== NADH dehydrogenase [ubiquinone] iron-sulfur protein 4, mitochondrial (NDUFS4), Sus scrofa ==

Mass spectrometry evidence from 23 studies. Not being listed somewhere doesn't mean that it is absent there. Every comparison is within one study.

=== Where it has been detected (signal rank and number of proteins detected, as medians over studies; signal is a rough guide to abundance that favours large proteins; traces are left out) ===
• heart  rank 300 of 2400 (1 study)
• heart left ventricle  rank 310 of 2400 (2 studies, 290 to 340)
• right atrium  rank 570 of 5200 (1 study)
• left atrium  rank 630 of 5200 (1 study)
• skeletal muscle  rank 480 of 3000 (1 study)
• longissimus dorsi muscle  rank 620 of 5100 (1 study)
• sperm  rank 390 of 1700 (1 study)
• proximal colon  rank 600 of 3500 (1 study)
• jejunum  rank 620 of 3500 (1 study)
• caudate nucleus  rank 770 of 5100 (1 study)
• right ventricle  rank 780 of 5000 (1 study)
• skeletal muscle  rank 320 of 780 (1 study)
• cerebral cortex  rank 810 of 4600 (1 study)
• cecum  rank 770 of 3500 (1 study)
• sperm  rank 570 of 1500 (2 studies, 440 to 690)
• left ventricle  rank 1000 of 5000 (1 study)
• kidney  rank 870 of 3300 (1 study)
• liver  rank 1200 of 5600 (1 study)
• distal colon  rank 960 of 3200 (1 study)
• granulosa cells  rank 1300 of 3100 (1 study)
• fermented sausage (Sus scrofa with Lactococcus lactis)  rank 1300 of 1900 (1 study)
• endometrium  rank 2300 of 5100 (1 study)
• duodenum  rank 2000 of 3500 (1 study)
• pancreas  rank 2800 of 6500 (2 studies, 2400 to 3200)
• pancreatic ductal organoids  rank 3300 of 8300 (1 study)
• lung  rank 2500 of 4600 (1 study)
• anterior pituitary cells  rank 2900 of 6400 (1 study)
• lung  rank 3000 of 6100 (1 study)
• ileum  rank 2200 of 3300 (1 study)

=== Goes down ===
• Duchenne muscular dystrophy model (DMD exon 52 deletion) vs wild type [skeletal muscle (tibialis cranialis) of 3.5-month-old pigs]: 2.3x (n=3)